Mus musculus Acbd5 (Acyl-CoA-binding domain-containing protein 5)

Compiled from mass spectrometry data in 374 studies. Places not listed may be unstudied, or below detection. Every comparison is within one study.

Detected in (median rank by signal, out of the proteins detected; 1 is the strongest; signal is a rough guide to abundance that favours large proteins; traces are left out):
- subcutaneous adipose tissue  no. 590 of 8700 (1 study)
- hepatocytes  no. 480 of 3900 (5 studies, 200 to 1000)
- visceral adipose tissue  no. 740 of 8700 (1 study)
- primary hepatocytes  no. 560 of 4900 (2 studies, 300 to 820)
- mIMCD3 cells  no. 700 of 5400 (1 study)
- podocytes  no. 1000 of 7400 (1 study)
- kidney tubules  no. 990 of 6100 (2 studies, 960 to 1000)
- liver  no. 890 of 4600 (92 studies, middle half 710 to 1000)
- late 2-cell embryo  no. 1200 of 5200 (2 studies, 560 to 1800)
- gonadal adipose tissue  no. 1400 of 6400 (1 study)
- late 1-cell embryo  no. 1300 of 5200 (2 studies, 630 to 2000)
- macrophages  no. 1300 of 5500 (2 studies, 660 to 2000)
- MIN6 cells  no. 1700 of 8300 (1 study)
- MII oocytes  no. 1400 of 5200 (2 studies, 610 to 2100)
- dorsal root ganglion  no. 1900 of 8800 (2 studies, 1000 to 2800)
- colon epithelium (Mus musculus with Citrobacter rodentium)  no. 1800 of 6300 (1 study)
- adipose tissue  no. 1900 of 6500 (1 study)
- forebrain  no. 2100 of 7600 (1 study)
- Paneth cells (Mus musculus with Salmonella enterica)  no. 1600 of 4600 (1 study)
- hepatoma cells  no. 2300 of 8600 (1 study)
- colon epithelial cells  no. 1700 of 4700 (5 studies, 1500 to 3100)
- KP-1 cells  no. 1500 of 3600 (1 study)
- spinal cord stem cell cultures  no. 1800 of 4900 (1 study)
- gastric epithelial cells  no. 1700 of 4400 (1 study)
- intestine  no. 2300 of 7600 (3 studies, 1500 to 2500)
- Paneth cells  no. 1800 of 4600 (1 study)
- pancreatic islets  no. 2200 of 7200 (4 studies, 1800 to 3100)
- lung adenocarcinoma cells  no. 2000 of 5500 (1 study)
- Neuro-2a cells  no. 2300 of 7200 (2 studies, 1300 to 3200)
- Hoxb8-derived macrophages  no. 1700 of 4300 (1 study)
- muscle  no. 1600 of 3500 (1 study)
- 4-cell embryo  no. 1600 of 3600 (2 studies, 1400 to 1900)
- brown adipose tissue  no. 2000 of 5300 (6 studies, 620 to 2600)
- KPK cells  no. 1700 of 3700 (1 study)
- gonadal white adipocytes  no. 2400 of 7600 (1 study)
- intestinal epithelial cells  no. 2400 of 7300 (1 study)
- primary myoblasts  no. 2200 of 6000 (1 study)
- renal proximal tubule cells  no. 1300 of 2000 (1 study)
- C2C12 myotubes  no. 2100 of 5300 (2 studies, 1600 to 2600)
- kidney  no. 2200 of 5800 (16 studies, middle half 1800 to 2600)
- astrocytes  no. 2400 of 6800 (2 studies, 1900 to 2900)
- prostate  no. 1600 of 3100 (2 studies, 990 to 2300)
- nucleus pulposus  no. 1900 of 4300 (1 study)
- immortalized bone marrow-derived macrophages  no. 2100 of 4900 (2 studies, 850 to 3300)
- 2-cell embryo  no. 1500 of 2200 (1 study)
- glomerulus  no. 2500 of 6100 (3 studies, 1500 to 3900)
- morula  no. 2100 of 4300 (2 studies, 2000 to 2200)
- pancreatic cancer cells  no. 2700 of 7100 (1 study)
- small intestine epithelium  no. 2200 of 4200 (2 studies, 1800 to 2500)
- MH22a cells  no. 2700 of 6300 (1 study)
- spinal cord  no. 1900 of 3300 (3 studies, 1800 to 2900)
- cortico-hippocampal neurons  no. 2100 of 4000 (1 study)
- splenic red pulp macrophages  no. 2700 of 6400 (1 study)
- tenocytes  no. 2700 of 6200 (1 study)
- GT1-7 cells  no. 2200 of 4200 (1 study)
- glomeruli  no. 3400 of 9700 (1 study)
- small cell lung cancer cells  no. 2600 of 5700 (1 study)
- testis  no. 3000 of 7200 (5 studies, 2100 to 5200)
- jejunum  no. 2900 of 6700 (2 studies, 2200 to 3500)
- IMG microglial cells  no. 3100 of 7700 (2 studies, 2800 to 3500)
- inhibitory forebrain neurons  no. 2200 of 3800 (1 study)
- oocytes  no. 2200 of 3800 (2 studies)
- microglia  no. 2700 of 6000 (9 studies, middle half 2100 to 3100)
- colon  no. 3300 of 8200 (4 studies, 1400 to 4700)
- cerebellum  no. 2900 of 6300 (6 studies, 2000 to 4200)
- mini-oocytes  no. 2800 of 6000 (1 study)
- BV-2 cells  no. 3100 of 7100 (2 studies, 2200 to 3900)
- sciatic nerve  no. 3100 of 7000 (3 studies, 2700 to 3100)
- large intestine  no. 3100 of 7300 (1 study)
- embryonic fibroblasts  no. 3000 of 6500 (15 studies, middle half 2200 to 3700)
- cortical GFP-negative cells  no. 2500 of 4700 (1 study)
- pancreatic cancer organoids  no. 2700 of 5100 (1 study)
- AML12 cells  no. 2800 of 5600 (2 studies, 2600 to 3100)
- alveolar macrophages  no. 2400 of 4000 (1 study)
- small intestine  no. 2900 of 6000 (2 studies, 2500 to 3400)
- hippocampal neurons  no. 3300 of 7300 (2 studies, 2500 to 4100)
- mixed forebrain culture  no. 2200 of 3300 (1 study)
- hippocampus  no. 3100 of 6600 (12 studies, middle half 3000 to 3900)
- intestinal organoids  no. 2800 of 5300 (2 studies, 2700 to 2900)
- retina  no. 2900 of 5400 (6 studies, 1700 to 4100)
- ileum  no. 3000 of 6100 (1 study)
- embryonic stem cells  no. 3000 of 5700 (4 studies, 910 to 5100)
- epididymal white adipose tissue  no. 2900 of 5500 (4 studies, 2800 to 4300)
- neural retina  no. 3100 of 6200 (2 studies, 3000 to 3200)
- paw skin  no. 3300 of 6900 (2 studies, 3200 to 3400)
- stomach  no. 3500 of 7700 (3 studies, 2600 to 4600)
- cultured microglia  no. 3300 of 7000 (1 study)
- soleus muscle  no. 2800 of 5000 (3 studies, 2600 to 3500)
- J774A.1 cells  no. 3100 of 5900 (1 study)
- cerebral cortex  no. 3300 of 6800 (6 studies, 3100 to 5000)
- dentate gyrus  no. 2800 of 4700 (1 study)
- full-grown oocytes  no. 2600 of 4200 (1 study)
- brain endothelial cells  no. 3000 of 5500 (3 studies, 460 to 3100)
- fibroblasts  no. 3600 of 7900 (1 study)
- C2C12 cells  no. 3200 of 6100 (2 studies, 3100 to 3400)
- heart  no. 3100 of 5500 (7 studies, 2000 to 4700)
- bone marrow-derived macrophages  no. 3300 of 6200 (7 studies, 1600 to 3300)
- thalamus  no. 3900 of 8800 (1 study)
- primary neurons  no. 4000 of 9200 (1 study)
- intestinal crypts  no. 2700 of 4100 (1 study)
- liver sinusoidal endothelial cells  no. 3400 of 6500 (1 study)
- cortical neurons  no. 3600 of 6900 (3 studies, 2900 to 4300)
- CLU177 cells  no. 2700 of 4100 (1 study)
- B16-F10 cells  no. 3700 of 7400 (1 study)
- RAW264.7 cells  no. 3100 of 5100 (4 studies, 1700 to 3300)
- muscle stem cells  no. 3600 of 6900 (1 study)
- CD8+ T cells  no. 3600 of 7100 (2 studies, 2700 to 4600)
- MutuDC cells  no. 3500 of 6400 (1 study)
- skeletal muscle  no. 3100 of 5100 (4 studies, 2200 to 4400)
- sperm  no. 2800 of 4200 (1 study)
- spermatocytes  no. 3700 of 7000 (1 study)
- spinal cord macrophages  no. 4000 of 8400 (1 study)
- hypothalamus  no. 3600 of 6700 (4 studies, 3300 to 4900)
- proximal colon  no. 3400 of 5900 (1 study)
- peritoneal macrophages  no. 3700 of 6800 (1 study)
- ovary  no. 3700 of 6900 (2 studies, 2400 to 5100)
- LLC cells  no. 3300 of 5500 (1 study)
- ML-1 cells  no. 3800 of 7100 (1 study)
- brain  no. 3700 of 6700 (17 studies, middle half 3100 to 4100)
- lung  no. 3700 of 6600 (11 studies, middle half 2800 to 4300)
- distal colon  no. 3500 of 6000 (1 study)
- pancreas  no. 4000 of 7400 (2 studies, 3300 to 4700)
- cortical neurons (Mus musculus with West Nile virus)  no. 3300 of 4800 (1 study)
- diaphragm  no. 3700 of 6100 (1 study)
- round spermatids  no. 4000 of 7000 (1 study)
- spinal cord neural stem cells  no. 3500 of 5400 (1 study)
- striatum  no. 4200 of 7800 (3 studies, 3000 to 5000)
- NIH-3T3 cells  no. 3800 of 6200 (2 studies, 3600 to 3900)
- calvarial osteoblasts  no. 3400 of 4800 (1 study)
- prefrontal cortex  no. 3900 of 6400 (1 study)
- lung fibroblasts  no. 4100 of 7100 (1 study)
- kidney glomerulus  no. 4600 of 8800 (1 study)
- subcutaneous white adipose tissue  no. 3800 of 6100 (3 studies, 1500 to 4500)
- mast cells  no. 4000 of 6600 (1 study)
- skin fibroblasts  no. 3700 of 5400 (1 study)
- bEnd.3 cells  no. 3800 of 5600 (1 study)
- neural stem cells  no. 4100 of 6500 (2 studies, 2600 to 5600)
- preosteoclasts  no. 3800 of 5600 (1 study)
- N9 microglia  no. 4200 of 6300 (1 study)
- cortical astrocytes  no. 4300 of 6500 (1 study)
- thymus  no. 4800 of 7900 (2 studies)
- embryo head  no. 4700 of 7400 (1 study)
- spleen  no. 5100 of 8300 (5 studies, 3300 to 6100)
- cortex  no. 4600 of 6700 (1 study)
- CD4+ T cells  no. 4800 of 7200 (2 studies, 4800 to 4900)
- spermatogonia  no. 4900 of 7300 (1 study)
- mammary xenograft tumor (Homo sapiens with Mus musculus)  no. 5300 of 8100 (1 study)
- Hepa 1-6 cells  no. 5200 of 7800 (1 study)
- thoracic aorta  no. 5400 of 7900 (1 study)

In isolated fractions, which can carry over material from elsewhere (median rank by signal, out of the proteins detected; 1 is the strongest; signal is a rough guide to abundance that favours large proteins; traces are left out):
- liver, nuclear extract  no. 260 of 6500 (1 study)
- liver, mitochondria  no. 290 of 2000 (7 studies, 190 to 540)
- primary hepatocytes, insoluble fraction  no. 380 of 2200 (1 study)
- kidney, nuclear extract  no. 730 of 7200 (1 study)
- liver, cytoplasm  no. 1000 of 6600 (1 study)
- primary hepatocytes, culture medium  no. 820 of 2900 (1 study)
- liver, membranes  no. 910 of 3500 (1 study)
- C2C12 cells, nucleus  no. 1200 of 5800 (1 study)
- mesothelial cells, membranes  no. 1600 of 6000 (1 study)
- brain microvessels, microvascular fragments  no. 2200 of 9100 (1 study)
- lung, nuclear extract  no. 2000 of 7400 (1 study)
- bone marrow, membranes  no. 2400 of 8900 (1 study)

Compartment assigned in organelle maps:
- peroxisome  E14TG2a cells

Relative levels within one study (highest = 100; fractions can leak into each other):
- liver 100, kidney 33, brain 20
- late 2-cell embryo 100, 4-cell embryo 98, late 1-cell embryo 94, morula 91, down to blastocyst 45
- microglia 100, cultured microglia 67, BV-2 cells 47
- liver 100, kidney 34, brain 18
- liver 100, gonadal adipose tissue 69, kidney 66, subcutaneous white adipose tissue 62, down to bone marrow 12
- fractions of neural stem cells: nucleus 100, whole 52, cytosol 23
- fractions of 4T1 cells: 2800 g pellet 100, small extracellular vesicles 33, large extracellular vesicles 27, blebbisomes 23

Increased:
- splenic follicular B cells from mice, sorted and activated in culture with anti-IgM and IL-4 for 24 h | Myc knockout vs control | 1.8-fold (n=3)
- splenic CD23+ B cells from mice, purified and stimulated in vitro | TLR9 ligand added vs none, in wild-type B cells stimulated with anti-IgM and anti-CD40 | 1.9-fold (n=4)
- splenic CD23+ B cells from mice, purified and stimulated in vitro | TLR9 ligand added vs none, in Rock1 knockout B cells stimulated with anti-IgM and anti-CD40 | 1.7-fold (n=4)
- brown adipose tissue of mice | Emc3 knockout vs floxed control | 2.2-fold (n=3)
- EpCAM+ colonic epithelial cells sorted from distal colon of C57BL/6 mice | wild-type C. rodentium-attached cells (6 dpi) vs uninfected | 1.5-fold (n=3)
- EpCAM+ colonic epithelial cells sorted from distal colon of C57BL/6 mice | CRM12 C. rodentium-attached cells (6 dpi) vs uninfected | 1.6-fold (n=3)
- heart tissue of mice | Barth syndrome model vs wild type, both given solvent | quantified only in Barth model (n=3)
- neutrophils differentiated from mouse Hoxb8 cells for 4 days vs mouse Hoxb8 cell-derived progenitors, before differentiation | day 4 neutrophils vs day 0 progenitors, control cells | 3.3-fold (n=3)
- inguinal white adipose tissue of adult male C57BL/6J mice | high-fat diet-induced obesity vs chow-fed control | 1.6-fold (n=5)
- intestinal epithelial cells isolated from the colon of mice | wild-type Citrobacter rodentium infection vs uninfected | 1.3-fold (n=2)
- mini-gut organoids grown from mouse Lgr5+ intestinal stem cells in Matrigel | differentiated enterocyte-like state (Wnt inhibition with IWP-2) vs crypt-like state (Wnt stimulation with CHIR99021) | 3-fold (n=3)
- mini-gut organoids grown in Matrigel from mouse Lgr5+ intestinal stem cells | differentiated (Wnt inhibition, IWP-2) vs crypt-like (Wnt stimulation, CHIR99021) | 3-fold (n=3)
- kidney of C57BL/6J mice | 4 weeks vs 1 week of age | 2-fold (n=10)
- left ventricle of adult mice | high-fat diet, L-NAME and chronic hypoxia vs standard chow diet | 1.6-fold (n=5)
- liver of C57BL/6J mice | 4 weeks vs 1 week of age | 2.9-fold (n=10)
- cytoplasmic fraction of livers from 3-month-old C57BL/6 mice | hepatocyte-specific Atg7 knockout vs control | 1.9-fold
- mouse embryonic fibroblast (MEF) cells | osmotic stress (sucrose 450 mosm/L, 24 h) vs control medium, both mock transfected | 2-fold (n=5)
- oocytes isolated from mouse ovaries | postnatal day 5 vs day 2 | 4-fold (n=6)
- sorted male germ cells from mouse testis | round spermatids vs late diplotene spermatocytes | 2.2-fold (n=3)
- subcutaneous white adipose tissue of male C57BL/6J mice | cold (5 °C) vs thermoneutral (30 °C), 3 weeks | 2.2-fold (n=5)

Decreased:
- B cells purified from lymph nodes of adult C57BL/6 mice | anti-IgM (40 h) vs naive | 3.2-fold (n=3)
- B cells purified from lymph nodes of adult C57BL/6 mice | anti-IgM + anti-CD40 (40 h) vs naive | 6.6-fold (n=3)
- B cells purified from lymph nodes of adult C57BL/6 mice | anti-IgM + anti-CD40 + IL-4 (40 h) vs naive | 2.2-fold (n=3)
- CD8+ T cells from wild-type mice | CD3/CD28 stimulation for 48 h vs not stimulated, Foxk1 knockout | 2-fold (n=4)
- decellularized extracellular matrix of colon from mice | DSS colitis day 80 vs healthy | 2.1-fold (n=5)
- in vitro activated cytotoxic T lymphocytes from mouse, maintained in IL-2 | Usp30 knockout vs wild type, IL-2 maintained | 1.7-fold (n=4)
- in vitro activated cytotoxic T lymphocytes from mouse, maintained in IL-2 | Usp30 knockout vs wild type, both restimulated with anti-CD3 for 4.5 h | 1.7-fold (n=4)
- in vitro activated cytotoxic T lymphocytes from mouse, maintained in IL-2 | Usp30 knockout vs wild type, both restimulated with anti-CD3 for 4.5 h plus cycloheximide | 2-fold (n=4)
- mouse embryonic stem cells (E14TG2a) differentiated towards epiblast-like cells | 48 h of epiblast-like cell induction vs untreated | 2-fold (n=4)
- mouse embryonic stem cells (E14TG2a) differentiated towards epiblast-like cells | 72 h of epiblast-like cell induction vs untreated | 1.9-fold (n=4)
- mouse embryonic stem cell-derived gastruloids | 48 h vs 0 h | quantified only in 0 h (n=3)
- mouse embryonic stem cell-derived gastruloids | 96 h vs 0 h | 1.7-fold (n=3)
- mouse embryonic stem cell-derived gastruloids | 72 h vs 0 h | 2.1-fold (n=3)
- immortalized bone-marrow-derived macrophages from mice | Pam3CSK4 priming then transfected Kdo2-lipid A vs untreated | 3.5-fold (n=3)
- immortalized bone-marrow-derived macrophages from mice | Pam3CSK4 priming then transfected lipid IVa vs untreated | 2.1-fold (n=3)
- kidney of adult mice | unilateral ureteral obstruction vs sham operation | quantified only in Sham (n=5)
- mitochondria isolated from liver of adult C3H/HeJ mice | DEN-induced tumor vs saline-treated liver | 1.8-fold (n=8)
- liver of C57BL/6N-background mice | Apc/Smad4 intestinal cancer cachexia vs wild-type littermates, males | 1.3-fold (n=2)
- liver of BALB/c nude mice | SEKI melanoma xenograft cachexia vs tumour-free controls, females | 1.4-fold (n=2)
- liver of BALB/c nude mice | SEKI melanoma xenograft cachexia vs tumour-free controls, males | 1.3-fold (n=2)
- liver of adult male CD2F1 mice | C26 tumour-bearing cachexia vs PBS control, both vehicle-treated | 2.3-fold (n=4)

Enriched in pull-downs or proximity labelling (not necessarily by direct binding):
- streptavidin pull-downs of biotinylated proteins from cortex of adult mice with astrocyte-specific AAV expression | astrocyte TurboID pull-down vs tdTomato control pull-down, both PBS-injected | 10-fold (n=3)
- streptavidin pull-downs of biotinylated proteins from cortex of adult mice with astrocyte-specific AAV expression | astrocyte TurboID pull-down vs tdTomato control pull-down, both LPS-injected | 31-fold (n=3)
- streptavidin pull-downs of biotinylated proteins from isolated cortical blood vessels of adult mice with astrocyte-specific AAV expression | astrocyte TurboID endfoot pull-down vs tdTomato control pull-down, both PBS-injected | quantified only in TurboID PBS (n=3)
- streptavidin pull-downs of biotinylated proteins from isolated cortical blood vessels of adult mice with astrocyte-specific AAV expression | astrocyte TurboID endfoot pull-down vs tdTomato control pull-down, both LPS-injected | quantified only in TurboID LPS (n=3)
- streptavidin pull-downs of V5-FZD4-BioID from mouse bEnd.3 brain endothelial cells vs streptavidin pull-downs of GFP-BioID from mouse bEnd.3 brain endothelial cells | FZD4-BioID pull-down vs GFP-BioID pull-down | 2.7-fold (n=2)
- cerebral cortex of E18.5 mouse embryos | anti-Menin pull-down vs control IgG pull-down | quantified only in Menin IP (n=2)
- BioID streptavidin pull-downs from cultured mouse cortical neurons | GRIA2 BioID pull-down vs luciferase BioID control | 2.2-fold (n=3)
- streptavidin pull-downs after antibody-targeted ProtA-Turbo biotinylation in mouse embryonic stem cells | H3K9me3-targeted ProtA-Turbo vs IgG-targeted control, in Suv39h wild-type cells | quantified only in WT H3K9me3 (n=2)
- ChIP pull-downs of crosslinked chromatin from mouse R1E embryonic stem cells | TRF2 ChIP vs IgG ChIP | quantified only in TRF2 ChIP (n=4)
- pull-downs with avidin beads from mouse liver lysate | RACK2 pull-down vs beads without RACK2 | 4-fold (n=2)
- anti-FLAG pull-downs from cultured mouse primary neurons | FLAG-Egr1-uORF pull-down vs NIF control pull-down, without cLTP | 3.2-fold (n=3)
- anti-FLAG pull-downs from cultured mouse primary neurons | FLAG-Egr1-uORF pull-down vs NIF control pull-down, with 1 h cLTP | 3.3-fold (n=3)

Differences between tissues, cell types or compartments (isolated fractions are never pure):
- Mus musculus | kidney vs brain | 1.7-fold higher (n=2)
- Mus musculus | kidney vs brain | 1.9-fold higher (n=2)
- Mus musculus nuclear extract | kidney vs liver, ZT4 | 3.3-fold lower (n=3)
- Mus musculus nuclear extract | kidney vs liver, ZT7 | 3.2-fold lower (n=3)
- Mus musculus nuclear extract | kidney vs liver, ZT10 | 5.4-fold lower (n=3)
- Mus musculus | liver vs brain | 5.1-fold higher (n=2)
- Mus musculus | liver vs brain | 5.6-fold higher (n=2)
- Mus musculus nuclear extract | lung vs liver, ZT7 | 11-fold lower (n=3)
- Mus musculus nuclear extract | lung vs liver, ZT10 | 8.3-fold lower (n=3)
- mouse neural stem cells | nucleus vs whole cell input | 1.8-fold higher (n=4)
- mouse neural stem cells | nucleus vs cytosol | 3.8-fold higher (n=4)

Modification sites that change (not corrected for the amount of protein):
- S173 phosphorylation (Q5XG73): ULK1/ULK2 double knockout mouse embryonic fibroblasts | human ULK1 re-expression vs vector control, both starved in HBSS | 7.2-fold higher (n=5)
- S187 and/or S191 phosphorylation (Q5XG73): quiescent primary lung fibroblasts from mice, grown to confluence in culture | 450 mOsm/l medium vs 350 mOsm/l control, both at 37 °C | 1.4-fold lower (n=2)
- S187 and/or S191 phosphorylation (Q5XG73): quiescent primary lung fibroblasts from mice, grown to confluence in culture | 32 °C vs 37 °C, both in 350 mOsm/l medium | 1.9-fold higher (n=2)
- S191 phosphorylation (Q5XG73): mouse NIH3T3 cell clones stably expressing human Erk1 | day 3 vs day 1 after plating, Erk1 R84S | 2.4-fold higher (n=3)
- S206 phosphorylation (Q5XG73): cortex of 4-6 week-old mice | TrkC D240A;D242A knock-in vs wild type | 1.3-fold lower (n=4)
- S233 phosphorylation (Q5XG73): mouse 3T3-L1 adipocytes differentiated in culture | insulin (100 nM, 10 min) vs no insulin, in MPQ-treated cells | 2.8-fold higher (n=4)
- S233 phosphorylation (Q5XG73): mouse 3T3-L1 adipocytes differentiated in culture | dexamethasone vs untreated, both insulin-stimulated | 2.8-fold higher (n=4)
- S233 phosphorylation (Q5XG73): mouse 3T3-L1 adipocytes differentiated in culture | antimycin A vs untreated, both insulin-stimulated | 9.7-fold higher (n=4)
- S233 phosphorylation (Q5XG73): mouse 3T3-L1 adipocytes differentiated in culture | dexamethasone vs untreated, both unstimulated | 6-fold higher (n=4)
- S233 phosphorylation (Q5XG73): mouse 3T3-L1 adipocytes differentiated in culture | antimycin A vs untreated, both unstimulated | 16-fold higher (n=4)
- S395 phosphorylation (Q5XG73): 3T3-L1 adipocytes differentiated in culture from fibroblasts | insulin stimulation vs no insulin, both untreated | 2.7-fold higher (n=4)
- S395 phosphorylation (Q5XG73): hippocampus of adult male C57BL/6N mice | pilocarpine-induced status epilepticus vs mock treatment, both 4 h after, diazepam given to both | 1.6-fold higher (n=4)
- S395 phosphorylation (Q5XG73): hippocampus of adult male C57BL/6N mice | pilocarpine-induced status epilepticus vs mock treatment, both 24 h after, diazepam given to both | 1.6-fold higher (n=4)
- S395 phosphorylation (Q5XG73): liver of mice | long-acting glucagon analogue vs vehicle, chow diet | 2.5-fold higher (n=4)
- S418 phosphorylation (Q5XG73): liver of mice | long-acting glucagon analogue vs vehicle, chow diet | 9.6-fold higher (n=4)
- S421 phosphorylation (Q5XG73): liver of mice | long-acting glucagon analogue vs vehicle, chow diet | 3.9-fold higher (n=4)
- S421 phosphorylation (Q5XG73): muscle bundles of mice | compound 258 (2 h) vs vehicle (2 h) | 3.7-fold higher (n=5)
- S63 phosphorylation (Q5XG73): mouse Ba/F3 pro-B cells expressing JAK2 | JAK2 V617F vs wild-type JAK2, both untreated | 4.1-fold higher (n=4)
- Y75 and/or Y78 phosphorylation (Q5XG73): mouse Ba/F3 pro-B cells expressing JAK2 | JAK2 V617F vs wild-type JAK2, both untreated | 1.9-fold higher (n=4)